== Chlorocebus sabaeus ACSL1, Acyl-CoA synthetase long chain family member 1 ==

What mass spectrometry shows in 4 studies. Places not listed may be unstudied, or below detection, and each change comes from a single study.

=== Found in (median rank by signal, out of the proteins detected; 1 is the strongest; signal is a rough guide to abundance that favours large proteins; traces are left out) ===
Vero E6 cells [no. 2300 of 5100 (2 studies, 1500 to 3100)]
Vero E6 cells (Chlorocebus sabaeus with Severe acute respiratory syndrome coronavirus 2) [no. 2300 of 4400 (3 studies, 1100 to 3300)]
COS-7 cells [no. 3100 of 7900 (1 study)]